# Hrg Histidine-rich glycoprotein, Rattus norvegicus

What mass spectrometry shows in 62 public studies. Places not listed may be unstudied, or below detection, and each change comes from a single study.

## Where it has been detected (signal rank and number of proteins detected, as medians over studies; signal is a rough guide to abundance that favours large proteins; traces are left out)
* blood serum  rank 34 of 660 (2 studies, 22 to 45)
* blood  rank 70 of 1400 (1 study)
* blood plasma  rank 45 of 230 (3 studies, 29 to 46)
* cerebrospinal fluid  rank 81 of 730 (2 studies, 53 to 110)
* left atrium  rank 310 of 5600 (1 study)
* right atrium  rank 320 of 5700 (1 study)
* left ventricle  rank 500 of 5400 (1 study)
* submandibular gland  rank 530 of 4700 (1 study)
* skin  rank 220 of 780 (1 study)
* lung  rank 590 of 5100 (3 studies, 490 to 1100)
* bronchoalveolar lavage fluid  rank 180 of 470 (1 study)
* heart left ventricle  rank 520 of 3300 (5 studies, 400 to 1700)
* right ventricle  rank 520 of 3200 (2 studies, 490 to 540)
* heart  rank 580 of 2100 (11 studies, middle half 380 to 840)
* urine  rank 570 of 1900 (1 study)
* heart primordium  rank 1100 of 7200 (1 study)
* heart ventricle  rank 620 of 2100 (1 study)
* biotube graft  rank 570 of 1600 (1 study)
* periodontal ligament  rank 400 of 600 (1 study)
* skeletal muscle  rank 920 of 2600 (2 studies, 680 to 1200)
* liver  rank 1100 of 3400 (11 studies, middle half 900 to 1300)
* primitive heart tube  rank 1700 of 7100 (1 study)
* testis  rank 1100 of 3000 (4 studies, 600 to 2100)
* cochlea  rank 910 of 2000 (1 study)
* neurointermediate lobe of pituitary  rank 1900 of 7400 (2 studies, 1800 to 2000)
* glomerulus  rank 1700 of 6200 (1 study)
* thymus  rank 1400 of 3800 (1 study)
* muscle  rank 940 of 1400 (1 study)
* spleen  rank 1300 of 2600 (1 study)
* kidney  rank 1600 of 4000 (6 studies, 760 to 2300)
* trigeminal ganglion  rank 2000 of 4800 (1 study)
* visual cortex  rank 1300 of 1900 (1 study)
* prostate  rank 1800 of 3900 (1 study)
* lateral septum  rank 1800 of 3800 (1 study)
* brain  rank 1700 of 3400 (2 studies)
* medial prefrontal cortex  rank 2500 of 4500 (1 study)
* frontal cortex  rank 3100 of 6700 (1 study)
* spinal cord  rank 3900 of 6200 (3 studies, 1500 to 4600)

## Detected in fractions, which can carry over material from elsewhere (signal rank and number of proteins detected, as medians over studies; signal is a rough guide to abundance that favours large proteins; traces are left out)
* blood plasma, depleted of abundant proteins  rank 32 of 2800 (2 studies, 24 to 39)
* BxPC-3 cells, extracellular vesicles (Homo sapiens with Rattus norvegicus)  rank 220 of 960 (1 study)
* primary hepatocytes, culture medium  rank 210 of 720 (1 study)
* liver, microsomes  rank 1300 of 5400 (1 study)

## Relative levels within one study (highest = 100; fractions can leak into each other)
* heart 100, lung 60, testis 49, skeletal muscle 37, down to brain 4
* lung 100, skeletal muscle 42, kidney 21, testis 20

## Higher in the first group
* left ventricular myocardium of adult male Sprague-Dawley rats | 4 h after 13.5 min ischemia-reperfusion vs early time point, without preconditioning | 2.4× (n=8)
* liver of rats | ZSF1 obese HFpEF vs WKY control | 1.5× (n=5)
* lung tissue of rats | 3 h after oleic acid vs before treatment | 4.3× (n=3)
* lung tissue of rats | 6 h after oleic acid vs before treatment | 3.3× (n=3)
* lung tissue of rats | 24 h after oleic acid vs before treatment | 1.7× (n=3)
* spinal cord of adult Sprague-Dawley rats | cryoapplication spinal cord injury site vs intact (15 h) | 12× (n=2)

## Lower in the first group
* left ventricular myocardium of adult male Sprague-Dawley rats | ischemic preconditioning vs no preconditioning, 4 h after reperfusion from 13.5 min ischemia | 1.9× (n=8)

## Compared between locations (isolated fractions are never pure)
* femoral bone tissue of rats | defect callus with scaffold vs contralateral bone, non-diabetic rats, 21 days | 1.4× higher (n=4)
* femoral bone tissue of rats | defect callus with scaffold vs contralateral bone, diabetic rats, 21 days | 1.8× higher (n=4)
* Rattus norvegicus | kidney vs lung | 2.7× lower (n=8, technical repeats)
* Rattus norvegicus | tubules vs glomeruli, after ex vivo perifusion | 20× lower (n=3)
* Rattus norvegicus | liver vs brain | 7.9× higher (n=8, technical repeats)
* Rattus norvegicus | lung vs kidney | 4.5× higher (n=4)
* Rattus norvegicus | skeletal muscle vs liver, both fresh frozen | 2.9× lower (n=4)
* heart tissue of rats | right atrium vs right ventricle | 1.5× higher (n=3)
* Rattus norvegicus | skeletal muscle vs heart | 2.3× lower (n=8, technical repeats)
* Rattus norvegicus | leg muscle vs kidney | 2.2× higher (n=4)